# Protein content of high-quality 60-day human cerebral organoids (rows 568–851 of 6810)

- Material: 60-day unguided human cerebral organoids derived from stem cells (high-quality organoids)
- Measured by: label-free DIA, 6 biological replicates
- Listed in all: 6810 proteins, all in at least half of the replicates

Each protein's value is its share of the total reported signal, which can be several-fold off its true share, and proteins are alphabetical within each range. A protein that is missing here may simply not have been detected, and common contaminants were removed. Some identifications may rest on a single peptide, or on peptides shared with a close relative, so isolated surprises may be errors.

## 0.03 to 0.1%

| symbol | protein name |
| --- | --- |
| ACADVL | Very long-chain specific acyl-CoA dehydrogenase, mitochondrial |
| ACAT2 | Acetyl-CoA acetyltransferase, cytosolic |
| ACTR2 | Actin-related protein 2 |
| AK2 | Adenylate kinase 2, mitochondrial |
| ALDH18A1 | Delta-1-pyrroline-5-carboxylate synthase |
| ANKRD45 | Ankyrin repeat domain-containing protein 45 |
| AP1B1 | AP-1 complex subunit beta-1 |
| AP1M1 | AP-1 complex subunit mu-1 |
| ARCN1 | Coatomer subunit delta |
| ARPC5L | Actin-related protein 2/3 complex subunit 5-like protein |
| ATP1B3 | Sodium/potassium-transporting ATPase subunit beta-3 |
| ATP5ME | ATP synthase F(0) complex subunit e, mitochondrial |
| ATP5MG | ATP synthase F(0) complex subunit g, mitochondrial |
| ATP5MK | ATP synthase F(0) complex subunit k, mitochondrial |
| ATP5PO | ATP synthase peripheral stalk subunit OSCP, mitochondrial |
| ATP6V1A | V-type proton ATPase catalytic subunit A |
| ATP6V1G2 | V-type proton ATPase subunit G 2 |
| BACC1 | BPTF-associated chromatin complex component 1 |
| BAX | Apoptosis regulator BAX |
| BCLAF1 | Bcl-2-associated transcription factor 1 |
| BUB3 | Mitotic checkpoint protein BUB3 |
| BUD31 | Protein BUD31 homolog |
| C1QBP | Complement component 1 Q subcomponent-binding protein, mitochondrial |
| CAMK2D | Calcium/calmodulin-dependent protein kinase type II subunit delta |
| CAPRIN1 | Caprin-1 |
| CAPZA2 | F-actin-capping protein subunit alpha-2 |
| CDC5L | Cell division cycle 5-like protein |
| CETN2 | Centrin-2 |
| CISD2 | CDGSH iron-sulfur domain-containing protein 2 |
| COPA | Coatomer subunit alpha |
| CRB2 | Protein crumbs homolog 2 |
| CSE1L | Exportin-2 |
| CSTB | Cystatin-B |
| CTBP2 | C-terminal-binding protein 2 |
| CTNNA1 | Catenin alpha-1 |
| CTNNA2 | Catenin alpha-2 |
| CUL3 | Cullin-3 |
| CUL4B | Cullin-4B |
| CYB5B | Cytochrome b5 type B |
| DDX1 | ATP-dependent RNA helicase DDX1 |
| DHCR7 | 7-dehydrocholesterol reductase |
| DNAJA1 | DnaJ homolog subfamily A member 1 |
| DNM1L | Dynamin-1-like protein |
| DSTN | Destrin |
| DYNC1LI2 | Cytoplasmic dynein 1 light intermediate chain 2 |
| EFTUD2 | 116 kDa U5 small nuclear ribonucleoprotein component |
| EIF3A | Eukaryotic translation initiation factor 3 subunit A |
| EIF3CL | Eukaryotic translation initiation factor 3 subunit C-like protein |
| EIF3L | Eukaryotic translation initiation factor 3 subunit L |
| EIF4A3 | Eukaryotic initiation factor 4A-III |
| EIF4G1 | Eukaryotic translation initiation factor 4 gamma 1 |
| ENOPH1 | Enolase-phosphatase E1 |
| ERLIN2 | Erlin-2 |
| FAM162A | Protein FAM162A |
| FARSB | Phenylalanine--tRNA ligase beta subunit |
| FAU | Ubiquitin-like FUBI-ribosomal protein eS30 fusion protein |
| FDFT1 | Squalene synthase |
| FIS1 | Mitochondrial fission 1 protein |
| GART | Trifunctional purine biosynthetic protein adenosine-3 |
| GET3 | ATPase GET3 |
| GLO1 | Lactoylglutathione lyase |
| GNAO1 | Guanine nucleotide-binding protein G(o) subunit alpha |
| GNS | N-acetylglucosamine-6-sulfatase |
| GORASP2 | Golgi reassembly-stacking protein 2 |
| GPI | Glucose-6-phosphate isomerase |
| GPS1 | COP9 signalosome complex subunit 1 |
| GPX4 | Phospholipid hydroperoxide glutathione peroxidase GPX4 |
| GRHPR | Glyoxylate reductase/hydroxypyruvate reductase |
| GSN | Gelsolin |
| GSTO1 | Glutathione S-transferase omega-1 |
| H1-0 | Histone H1.0 |
| H1-4 | Histone H1.4 |
| HADH | Hydroxyacyl-coenzyme A dehydrogenase, mitochondrial |
| HADHA | Trifunctional enzyme subunit alpha, mitochondrial |
| HDLBP | Vigilin |
| HIBCH | 3-hydroxyisobutyryl-CoA hydrolase, mitochondrial |
| HK1 | Hexokinase-1 |
| HM13 | Signal peptide peptidase |
| HSD17B12 | Very-long-chain 3-oxoacyl-CoA reductase |
| HSP90AB4P | Putative heat shock protein HSP 90-beta 4 |
| HSPBP1 | Hsp70-binding protein 1 |
| HSPE1 | 10 kDa heat shock protein, mitochondrial |
| HSPH1 | Heat shock protein 105 kDa |
| IARS1 | Isoleucine--tRNA ligase, cytoplasmic |
| IFT27 | Intraflagellar transport protein 27 homolog |
| IGF2BP2 | Insulin-like growth factor 2 mRNA-binding protein 2 |
| IGF2BP3 | Insulin-like growth factor 2 mRNA-binding protein 3 |
| IMPDH2 | Inosine-5'-monophosphate dehydrogenase 2 |
| KIF2A | Kinesin-like protein KIF2A |
| LMAN2 | Vesicular integral-membrane protein VIP36 |
| LRRC59 | Leucine-rich repeat-containing protein 59 |
| LTA4H | Leukotriene A-4 hydrolase |
| MAGOHB | Protein mago nashi homolog 2 |
| MAPT | Microtubule-associated protein tau |
| MARS1 | Methionine--tRNA ligase, cytoplasmic |
| MAT2A | S-adenosylmethionine synthase isoform type-2 |
| MCM6 | DNA replication licensing factor MCM6 |
| MLEC | Malectin |
| MOB4 | MOB-like protein phocein |
| MSH6 | DNA mismatch repair protein Msh6 |
| MSI1 | RNA-binding protein Musashi homolog 1 |
| MTA1 | Metastasis-associated protein MTA1 |
| MTHFD1 | C-1-tetrahydrofolate synthase, cytoplasmic |
| MTPN | Myotrophin |
| MYG1 | MYG1 exonuclease |
| MYOM3 | Myomesin-3 |
| NACA | Nascent polypeptide-associated complex subunit alpha, muscle-specific form |
| NAXE | NAD(P)H-hydrate epimerase |
| NDUFA13 | NADH dehydrogenase [ubiquinone] 1 alpha subcomplex subunit 13 |
| NDUFB11 | NADH dehydrogenase [ubiquinone] 1 beta subcomplex subunit 11, mitochondrial |
| NDUFB6 | NADH dehydrogenase [ubiquinone] 1 beta subcomplex subunit 6 |
| NDUFS8 | NADH dehydrogenase [ubiquinone] iron-sulfur protein 8, mitochondrial |
| NDUFV2 | NADH dehydrogenase [ubiquinone] flavoprotein 2, mitochondrial |
| NHLRC2 | NHL repeat-containing protein 2 |
| NME1 | Nucleoside diphosphate kinase A |
| NTPCR | Cancer-related nucleoside-triphosphatase |
| NUCB2 | Nucleobindin-2 |
| OGDH | 2-oxoglutarate dehydrogenase complex component E1 |
| PABPN1 | Polyadenylate-binding protein 2 |
| PAICS | Bifunctional phosphoribosylaminoimidazole carboxylase/phosphoribosylaminoimidazole succinocarboxamide synthetase |
| PAK3 | Serine/threonine-protein kinase PAK 3 |
| PDHB | Pyruvate dehydrogenase E1 component subunit beta, mitochondrial |
| PGM1 | Phosphoglucomutase-1 |
| PLIN3 | Perilipin-3 |
| PPM1G | Protein phosphatase 1G |
| PPP1CA | Serine/threonine-protein phosphatase PP1-alpha catalytic subunit |
| PPP1CC | Serine/threonine-protein phosphatase PP1-gamma catalytic subunit |
| PPP3CB | Serine/threonine-protein phosphatase 2B catalytic subunit beta isoform |
| PPT1 | Palmitoyl-protein thioesterase 1 |
| PRAF2 | PRA1 family protein 2 |
| PREP | Prolyl endopeptidase |
| PRMT1 | Protein arginine N-methyltransferase 1 |
| PRPF40A | Pre-mRNA-processing factor 40 homolog A |
| PRPS1 | Ribose-phosphate pyrophosphokinase 1 |
| PSMC1 | 26S proteasome regulatory subunit 4 |
| PSMC4 | 26S proteasome regulatory subunit 6B |
| PSMD1 | 26S proteasome non-ATPase regulatory subunit 1 |
| PSMD11 | 26S proteasome non-ATPase regulatory subunit 11 |
| PSMD12 | 26S proteasome non-ATPase regulatory subunit 12 |
| PSMD2 | 26S proteasome non-ATPase regulatory subunit 2 |
| PSMD4 | 26S proteasome non-ATPase regulatory subunit 4 |
| PSME1 | Proteasome activator complex subunit 1 |
| PSME2 | Proteasome activator complex subunit 2 |
| PTPA | Serine/threonine-protein phosphatase 2A activator |
| RAB2B | Ras-related protein Rab-2B |
| RAD23B | UV excision repair protein RAD23 homolog B |
| RALA | Ras-related protein Ral-A |
| RAP1B | Ras-related protein Rap-1b |
| RCC1 | Regulator of chromosome condensation |
| RCC2 | Protein RCC2 |
| RCN2 | Reticulocalbin-2 |
| RPA1 | Replication protein A 70 kDa DNA-binding subunit |
| RPL13A | Large ribosomal subunit protein uL13 |
| RPL18A | Large ribosomal subunit protein eL20 |
| RPL21 | Large ribosomal subunit protein eL21 |
| RPL23 | Large ribosomal subunit protein uL14 |
| RPL32 | Large ribosomal subunit protein eL32 |
| RPL38 | Large ribosomal subunit protein eL38 |
| RPL5 | Large ribosomal subunit protein uL18 |
| RPL9 | Large ribosomal subunit protein uL6 |
| RPRD1B | Regulation of nuclear pre-mRNA domain-containing protein 1B |
| RPS5 | Small ribosomal subunit protein uS7 |
| RTN3 | Reticulon-3 |
| RUFY3 | Protein RUFY3 |
| RUVBL2 | RuvB-like 2 |
| SAP18 | Histone deacetylase complex subunit SAP18 |
| SAR1B | Small COPII coat GTPase SAR1B |
| SARNP | SAP domain-containing ribonucleoprotein |
| SCRN1 | Secernin-1 |
| SDC2 | Syndecan-2 |
| SEC22B | Vesicle-trafficking protein SEC22b |
| SEPTIN11 | Septin-11 |
| SEPTIN9 | Septin-9 |
| SF3A3 | Splicing factor 3A subunit 3 |
| SF3B3 | Splicing factor 3B subunit 3 |
| SGTA | Small glutamine-rich tetratricopeptide repeat-containing protein alpha |
| SH3BGRL | Adapter SH3BGRL |
| SH3BGRL3 | SH3 domain-binding glutamic acid-rich-like protein 3 |
| SLC25A1 | Tricarboxylate transport protein, mitochondrial |
| SLC25A11 | Mitochondrial 2-oxoglutarate/malate carrier protein |
| SLC25A13 | Electrogenic aspartate/glutamate antiporter SLC25A13, mitochondrial |
| SND1 | Staphylococcal nuclease domain-containing protein 1 |
| SNRNP200 | U5 small nuclear ribonucleoprotein 200 kDa helicase |
| SNRNP70 | U1 small nuclear ribonucleoprotein 70 kDa |
| SNRPD1 | Small nuclear ribonucleoprotein Sm D1 |
| SNRPF | Small nuclear ribonucleoprotein F |
| SOD2 | Superoxide dismutase [Mn], mitochondrial |
| SPCS3 | Signal peptidase complex subunit 3 |
| SPTBN1 | Spectrin beta chain, non-erythrocytic 1 |
| SRM | Spermidine synthase |
| SRP9 | Signal recognition particle 9 kDa protein |
| SRPRB | Signal recognition particle receptor subunit beta |
| SRRM2 | Serine/arginine repetitive matrix protein 2 |
| SRSF10 | Serine/arginine-rich splicing factor 10 |
| SSBP1 | Single-stranded DNA-binding protein, mitochondrial |
| STRAP | Serine-threonine kinase receptor-associated protein |
| SUCLA2 | Succinate--CoA ligase [ADP-forming] subunit beta, mitochondrial |
| TAGLN2 | Transgelin-2 |
| TARS1 | Threonine--tRNA ligase 1, cytoplasmic |
| TCEAL5 | Transcription elongation factor A protein-like 5 |
| TMEM43 | Transmembrane protein 43 |
| TMSB10 | Thymosin beta-10 |
| TOMM22 | Mitochondrial import receptor subunit TOM22 homolog |
| TOMM40 | Mitochondrial import receptor subunit TOM40 homolog |
| TP53BP1 | TP53-binding protein 1 |
| TPD52L2 | Tumor protein D54 |
| TRAPPC3 | Trafficking protein particle complex subunit 3 |
| TSN | Translin |
| UBE2D3 | Ubiquitin-conjugating enzyme E2 D3 |
| UBE2K | Ubiquitin-conjugating enzyme E2 K |
| UBE2L3 | Ubiquitin-conjugating enzyme E2 L3 |
| UBE2V2 | Ubiquitin-conjugating enzyme E2 variant 2 |
| UBQLN2 | Ubiquilin-2 |
| UFD1 | Ubiquitin recognition factor in ER-associated degradation protein 1 |
| UQCRC1 | Cytochrome b-c1 complex subunit 1, mitochondrial |
| UQCRC2 | Cytochrome b-c1 complex subunit 2, mitochondrial |
| UQCRFS1 | Cytochrome b-c1 complex subunit Rieske, mitochondrial |
| VARS1 | Valine--tRNA ligase |
| VBP1 | Prefoldin subunit 3 |
| VCL | Vinculin |
| VPS35 | Vacuolar protein sorting-associated protein 35 |
| VPS4A | Vacuolar protein sorting-associated protein 4A |
| WDR1 | WD repeat-containing protein 1 |
| YARS1 | Tyrosine--tRNA ligase, cytoplasmic |
| ZNF512 | Zinc finger protein 512 |

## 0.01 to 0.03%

| gene | name |
| --- | --- |
| ACP2 | Lysosomal acid phosphatase |
| ACTL6A | Actin-like protein 6A |
| AIFM1 | Apoptosis-inducing factor 1, mitochondrial |
| APMAP | Adipocyte plasma membrane-associated protein |
| ARL1 | ADP-ribosylation factor-like protein 1 |
| ARPC3 | Actin-related protein 2/3 complex subunit 3 |
| ATP6V1B2 | V-type proton ATPase subunit B, brain isoform |
| ATP6V1D | V-type proton ATPase subunit D |
| ATXN10 | Ataxin-10 |
| BLVRA | Biliverdin reductase A |
| BROX | BRO1 domain-containing protein BROX |
| BTF3L4 | Transcription factor BTF3 homolog 4 |
| CCAR2 | Cell cycle and apoptosis regulator protein 2 |
| CDK1 | Cyclin-dependent kinase 1 |
| CPNE3 | Copine-3 |
| CXADR | Coxsackievirus and adenovirus receptor |
| DCTN1 | Dynactin subunit 1 |
| DYNC1I2 | Cytoplasmic dynein 1 intermediate chain 2 |
| EIF2S1 | Eukaryotic translation initiation factor 2 subunit 1 |
| EIF4A2 | Eukaryotic initiation factor 4A-II |
| FH | Fumarate hydratase, mitochondrial |
| FKBP4 | Peptidyl-prolyl cis-trans isomerase FKBP4 |
| GARS1 | Glycine--tRNA ligase |
| GTF2F1 | General transcription factor IIF subunit 1 |
| HSD17B4 | Peroxisomal multifunctional enzyme type 2 |
| KIF14 | Kinesin-like protein KIF14 |
| LSAMP | Limbic system-associated membrane protein |
| LSM8 | U6 snRNA-associated Sm-like protein LSm8 |
| MAT2B | Methionine adenosyltransferase 2 subunit beta |
| NACA2 | Nascent polypeptide-associated complex subunit alpha-2 |
| NDUFS3 | NADH dehydrogenase [ubiquinone] iron-sulfur protein 3, mitochondrial |
| NEO1 | Neogenin |
| OGFOD1 | Prolyl 3-hydroxylase OGFOD1 |
| PNP | Purine nucleoside phosphorylase |
| PPIH | Peptidyl-prolyl cis-trans isomerase H |
| PPIL1 | Peptidyl-prolyl cis-trans isomerase-like 1 |
| PPP1R7 | Protein phosphatase 1 regulatory subunit 7 |
| PRPF8 | Pre-mRNA-processing-splicing factor 8 |
| PSME3 | Proteasome activator complex subunit 3 |
| PYM1 | Partner of Y14 and mago |
| RAB2A | Ras-related protein Rab-2A |
| RARS1 | Arginine--tRNA ligase, cytoplasmic |
| RBM39 | RNA-binding protein 39 |
| RBP1 | Retinol-binding protein 1 |
| RNPS1 | RNA-binding protein with serine-rich domain 1 |
| RO60 | RNA-binding protein RO60 |
| RPL26 | Large ribosomal subunit protein uL24 |
| RPL31 | Large ribosomal subunit protein eL31 |
| RPL35 | Large ribosomal subunit protein uL29 |
| RPL8 | Large ribosomal subunit protein uL2 |
| RPS23 | Small ribosomal subunit protein uS12 |
| SCARB2 | Lysosome membrane protein 2 |
| SF3B2 | Splicing factor 3B subunit 2 |
| SRC | Proto-oncogene tyrosine-protein kinase Src |
| TADA2A | Transcriptional adapter 2-alpha |
| TNPO1 | Transportin-1 |
| TXNL1 | Thioredoxin-like protein 1 |
| VPS29 | Vacuolar protein sorting-associated protein 29 |
| ZYX | Zyxin |